Testis expressed 10 (Tex10), Rattus norvegicus

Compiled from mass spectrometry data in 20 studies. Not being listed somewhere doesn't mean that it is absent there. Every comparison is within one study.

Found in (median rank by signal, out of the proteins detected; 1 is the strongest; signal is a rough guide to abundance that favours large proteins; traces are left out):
  heart primordium: #1300 of 7200 (1 study)
  primitive heart tube: #1900 of 7100 (1 study)
  cortical neurons: #1600 of 4700 (1 study)
  INS-1E cells: #2800 of 10000 (1 study)
  RCS cells: #1700 of 3400 (1 study)
  Sertoli cells: #1900 of 4400 (1 study)
  astrocytes: #1800 of 3700 (1 study)
  cardiomyocytes: #2700 of 5500 (1 study)
  INS-1 cells: #2700 of 5000 (1 study)
  thymus: #2400 of 3800 (1 study)
  R28 cells: #2600 of 4200 (1 study)
  spermatocytes: #2700 of 4300 (1 study)
  bone marrow mesenchymal stromal cells: #3800 of 7300 (1 study)
  right ventricle: #3400 of 5300 (1 study)
  cultured neuronal cells: #3700 of 6300 (1 study)
  NR8383 cells: #3900 of 6000 (1 study)
  hippocampus: #4800 of 8000 (3 studies, 2400 to 6000)
  heart: #4700 of 6700 (1 study)
  neurointermediate lobe of pituitary: #5000 of 7400 (2 studies, 4700 to 5300)

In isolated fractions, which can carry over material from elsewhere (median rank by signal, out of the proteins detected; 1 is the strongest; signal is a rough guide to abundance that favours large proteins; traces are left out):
  INS-1E cells, nucleus: #580 of 9300 (1 study)
  INS-1E cells, membranes: #2100 of 9300 (1 study)

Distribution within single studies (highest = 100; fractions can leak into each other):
  fractions of INS-1E cells: nucleus 100, membranes 12, whole 8, cytoplasm 1

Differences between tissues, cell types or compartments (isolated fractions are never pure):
  Rattus norvegicus INS-1E cells | cytoplasm vs total lysate | 7.9x lower (n=3)
  Rattus norvegicus INS-1E cells | nucleus vs total lysate | 11x higher (n=3)